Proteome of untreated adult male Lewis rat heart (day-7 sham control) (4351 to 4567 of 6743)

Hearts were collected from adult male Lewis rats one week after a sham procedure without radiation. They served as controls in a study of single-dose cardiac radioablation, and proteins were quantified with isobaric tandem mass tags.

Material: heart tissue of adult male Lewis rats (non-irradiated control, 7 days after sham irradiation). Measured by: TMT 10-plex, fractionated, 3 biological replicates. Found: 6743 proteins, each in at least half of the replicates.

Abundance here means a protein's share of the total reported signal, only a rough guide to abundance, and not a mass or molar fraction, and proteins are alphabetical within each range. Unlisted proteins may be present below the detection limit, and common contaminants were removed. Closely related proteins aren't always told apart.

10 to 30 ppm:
Aamp protein (Aamp); L-aminoadipate-semialdehyde dehydrogenase-phosphopantetheinyl transferase (Aasdhppt); Abhydrolase domain containing 4 (Predicted) (Abhd4); ADAMTS-like 5 (Adamtsl5); ADP-dependent glucokinase (Adpgk); Alpha-1B adrenergic receptor (Adra1b); Argonaute 1, RISC catalytic component (Ago1); AlkB homolog 1, histone H2A dioxygenase (Alkbh1); Adaptor-related protein complex 1-associated regulatory protein (Ap1ar); Apolipoprotein C-II (Apoc2); Apolipoprotein C-IV (Apoc4); RNA helicase aquarius (Aqr); Rho GTPase-activating protein 12 (Arhgap12); Rho GTPase activating protein 26 (Predicted) (Arhgap26); ADP-ribosylation factor-like 6 (Predicted), isoform CRA_a (Arl6); Armadillo repeat-containing protein 6 (Armc6); NAD(P)(+)--arginine ADP-ribosyltransferase (Art4); Activating signal cointegrator 1 complex subunit 1 (Ascc1); Renin receptor (Atp6ap2); BCL tumor suppressor 7A (Bcl7a); BLOC-1-related complex subunit 5 (Borcs5); BSD domain-containing 1 (Bsdc1); C2 calcium-dependent domain-containing 2 (C2cd2); Calcium channel flower homolog (Cacfd1).
Caspase recruitment domain family, member 6 (Card6); Caspase 7, isoform CRA_c (Casp7); Carbonyl reductase [NADPH] 3 (Cbr3); Coiled-coil domain-containing protein 8 (Ccdc8); Coiled coil domain-containing 88A (Ccdc88a); Cyclin-dependent kinase 5 (Cdk5); CGG triplet repeat binding protein 1 (Predicted) (Cggbp1); Chromodomain helicase DNA-binding protein 2 (Chd2); Rab proteins geranylgeranyltransferase component A (Chm); C-type lectin domain family 3, member B (Clec3b); Cyclin and CBS domain divalent metal cation transport mediator 3 (Cnnm3); CCR4-NOT transcription complex, subunit 4 (Cnot4); COMM domain containing 7, isoform CRA_d (Commd7); Dihydropyrimidinase-related protein 1 (Crmp1); Carnitine O-octanoyltransferase (Crot); Cleavage stimulation factor, 3' pre-RNA, subunit 3 (Cstf3); CST telomere replication complex component 1 (Ctc1); Cytochrome P450 2D4 (Cyp2d4); DAZ associated protein 1, isoform CRA_a (Dazap1); Dopamine beta-hydroxylase (Dbh); Serine/threonine-protein kinase DCLK1 (Dclk1); DDRGK domain-containing 1 (Ddrgk1); DEAD (Asp-Glu-Ala-Asp) box polypeptide 28 (Predicted) (Ddx28); O-acyltransferase (Dgat1).
Diacylglycerol kinase alpha (Dgka); DEAH-box helicase 32 (putative) (Dhx32); Deleted in liver cancer 1 protein homolog (Dlc1); DNA methyltransferase 1-associated protein 1 (Dmap1); Pikachurin (Egflam); LOC687694 protein (Elp4); ER membrane protein complex subunit 6 (Emc6); Protein FAM32A (Fam32a); Family with sequence similarity 49, member A (Fam49a); FGFR1 oncogene partner 2 homolog (Fgfr1op2); FGGY carbohydrate kinase domain-containing (Fggy); Fat storage-inducing transmembrane protein 1 (Fitm1); Peptidylprolyl isomerase (Fkbp2); Peptidylprolyl isomerase (Fkbp7); Vascular endothelial growth factor receptor 1 (Flt1); N-acetylgalactosamine kinase (Galk2); Growth arrest-specific protein 7 (Gas7); GRIP and coiled-coil domain-containing 1 (Gcc1); GH3 domain-containing (Ghdc); Nucleolar GTP-binding protein 2 (Gnl2); G protein nucleolar 3-like (Gnl3l); Golgin subfamily A member 7 (Golga7); G patch domain and KOW motifs (Gpkow); Growth factor receptor-bound protein 10 (Grb10).
Gasdermin D (Gsdmd); Glycogen synthase kinase-3 alpha (Gsk3a); PTB domain-containing engulfment adapter protein 1 (Gulp1); Glycophorin-C (Gypc); Haloacid dehalogenase-like hydrolase domain-containing 3 (Hdhd3); Hmgb3 protein (Hmgb3); Hydroxymethylglutaryl-CoA synthase, cytoplasmic (Hmgcs1); HCLS1-binding protein 3 (Hs1bp3); Interferon-induced protein 35 (Ifi35); Immunoglobulin superfamily, DCC subclass, member 4 (Igdcc4); Integrator complex subunit 13 (Ints13); Integrator complex subunit 7 (Ints7); Inter-alpha-trypsin inhibitor heavy chain 5 (Itih5); Kelch-like family member 40 (Klhl40); Kaptin (Actin binding protein) (Predicted), isoform CRA_a (Kptn); La ribonucleoprotein domain family, member 1B (Larp1b); Leukemia inhibitory factor receptor (Lifr); Mitochondrial import inner membrane translocase subunit TIM17 (LOC100911130); Carboxylic ester hydrolase (LOC679149); Ubiquinol-cytochrome c reductase complex assembly factor 6 (LOC691921); Leucine-rich repeat-containing 2 (Lrrc2); Leucine-rich repeat-containing 20 (Lrrc20); U6 snRNA-associated Sm-like protein LSm2 (Lsm2); LSM4 homolog, U6 small nuclear RNA and mRNA degradation-associated (Lsm4).
Mannose-binding protein A (Mbl1); Induced myeloid leukemia cell differentiation protein Mcl-1 homolog (Mcl1); Malic enzyme (Me2); Myocyte enhancer factor 2D (Mef2d); Hypothetical LOC287798 (MGC95210); Myosin heavy chain (MHCEO); MIF4G domain-containing protein (Mif4gd); MOB kinase activator 1B (Mob1b); Mitochondrial ribosomal protein L18 (Mrpl18); Mitochondrial ribosomal protein L34 (Mrpl34); Transcription termination factor 3, mitochondrial (Mterf3); Myotubularin-related protein 1 (Mtmr1); Nuclear cap-binding subunit 3 (Ncbp3); Nuclear factor 1 (Nfia); NFKB inhibitor interacting Ras-like protein 2 (Predicted), isoform CRA_a (Nkiras2); Nucleolar protein 6 (Nol6); Nitric oxide synthase-interacting protein (Nosip); N-terminal asparagine amidase (Ntan1); Cytosolic Fe-S cluster assembly factor NUBP2 (Nubp2); Nuclear pore glycoprotein p62 (Nup62); 2-oxoglutarate and iron-dependent oxygenase domain-containing protein 3 (Ogfod3); Phosphoprotein-associated with glycosphingolipid-enriched microdomains 1 (Pag1); Poly (A) polymerase alpha (Papola); Protein disulfide-isomerase A5 (Pdia5).
Peflin (Pef1); Peroxisomal targeting signal 1 receptor (Pex5); Phc2 protein (Phc2); Phytanoyl-CoA hydroxylase-interacting protein (Phyhip); Progesterone immunomodulatory-binding factor 1 (Pibf1); Peptidyl-prolyl cis-trans isomerase (Pin4); Phospholipase (Pld1); Pleckstrin homology domain-containing A2 (Plekha2); Pleckstrin homology domain-containing family F member 1 (Plekhf1); Polyisoprenoid diphosphate/phosphate phosphohydrolase PLPP6 (Plpp6); Protein O-glucosyltransferase 1 (Poglut1); DNA polymerase subunit gamma-1 (Polg); DNA-directed RNA polymerase II subunit RPB7 (Polr2g); Peptidyl-prolyl cis-trans isomerase E (Ppie); Peptidyl-prolyl cis-trans isomerase G (Ppig); Serine/threonine-protein phosphatase 2B catalytic subunit beta isoform (Ppp3cb); PRA1 family protein (Praf2); Serine protease 23 (Prss23); Proline-serine-threonine phosphatase-interacting protein 2 (Pstpip2); Protein tyrosine phosphatase 4a3 (Predicted), isoform CRA_a (Ptp4a3); Tyrosine-protein phosphatase non-receptor type 21 (Ptpn21); Tyrosine-protein phosphatase non-receptor type (Ptpn3); Protein tyrosine phosphatase receptor type K (Ptprk); Receptor-type tyrosine-protein phosphatase S (Ptprs).
Pituitary tumor-transforming gene 1 protein-interacting protein (Pttg1ip); Purine-rich element-binding protein G (Purg); MHC class I RT1.Aw3 protein (Q31266); Putative myosin IIC (Q9EPH3); RAB23, member RAS oncogene family (Rab23); GTP-binding protein Rab-3D (Rab3d); RNA binding motif protein 10, isoform CRA_a (Rbm10); Receptor expression-enhancing protein 6 (Reep6); N-acylglucosamine 2-epimerase (Renbp); Fam134c protein (Retreg3); Similar to Ab2-095 (RGD1309079); Similar to cDNA sequence BC017158 (RGD1310127); Similar to sid2057p (RGD1311703); GM2 activator protein (rGM2AP); RGM domain family, member A (Predicted), isoform CRA_a (Rgma); RIC1 homolog, RAB6A GEF complex partner 1 (Ric1); Receptor-interacting serine/threonine-protein kinase 2 (Ripk2); Large ribosomal subunit protein P1 (Rplp1); Ribosomal protein S6 kinase (Rps6kb2); RNA pseudouridylate synthase domain containing 3 (Predicted), isoform CRA_c (Rpusd3); Bq135360 (Saal1); Protein SCAI (Scai); S-phase cyclin A-associated protein in the ER (Scaper); Secernin-2 (Scrn2).
Serpinb9; Splicing factor 3B subunit 5 (Sf3b5); Splicing factor, suppressor of white-apricot homolog (Sfswap); SH2-B PH domain containing signaling mediator 1, isoform CRA_a (Sh2b1); SH3 domain-containing 19 (Sh3d19); Sialic acid-binding Ig-like lectin 1 (Siglec1); Equilibrative nucleoside transporter 1 (Slc29a1); Solute carrier family 2 (Facilitated glucose transporter), member 3 (Slc2a3); Solute carrier family 35, member F5 (Slc35f5); Solute carrier family 35 member F6 (Slc35f6); Solute carrier family 39 (Zinc transporter), member 14 (Predicted) (Slc39a14); Sodium/hydrogen exchanger 6 (Slc9a6); U1 small nuclear ribonucleoprotein C (Snrpc); Snurportin-1 (Snupn); RCG28719 (Snx7); Sortilin (Sort1); Signal peptide peptidase-like 2A (Sppl2a); Serine palmitoyltransferase 1 (Sptlc1); Proto-oncogene tyrosine-protein kinase Src (Src); SLIT-ROBO Rho GTPase-activating protein 2 (Srgap2); Syntaxin-18 (Stx18); Syntaxin-binding protein 6 (Stxbp6); T-complex protein 11-like protein 2 (Tcp11l2); THO complex subunit 6 homolog (Thoc6).
TLE family member 5 (Tle5); Translation machinery associated 7 homolog (Tma7); Transmembrane protein 161A (Tmem161a); RCG30879, isoform CRA_b (Tmem234); Transmembrane protein 242 (Tmem242); Trimeric intracellular cation channel type B (Tmem38b); DNA topoisomerase I, mitochondrial (Top1mt); Two pore calcium channel protein 1 (Tpcn1); exodeoxyribonuclease III (Trex1); TP53 regulated inhibitor of apoptosis 1 (Triap1); Tissue specific transplantation antigen P35B (Predicted), isoform CRA_a (Tsta3); Tumor suppressor candidate 3 (Tusc3); Thioredoxin domain-containing 17 (Txndc17); NEDD8-conjugating enzyme UBE2F (Ube2f); Bone marrow stromal cell-derived ubiquitin-like protein (Ubl7); Serine/threonine-protein kinase ULK3 (Ulk3); WASH complex subunit 1 (Washc1); WD repeat domain 13 (Wdr13); E3 ubiquitin-protein ligase (Wwp1); X-ray repair cross-complementing protein 5 (Xrcc5); YEATS domain containing 4 (Predicted), isoform CRA_b (Yeats4); Protein YIPF4 (Yipf4); Zinc finger CCCH domain-containing protein 14 (Zc3h14); Zinc finger E-box-binding homeobox 1 (Zeb1).
Zinc finger protein 483 (Zfp483).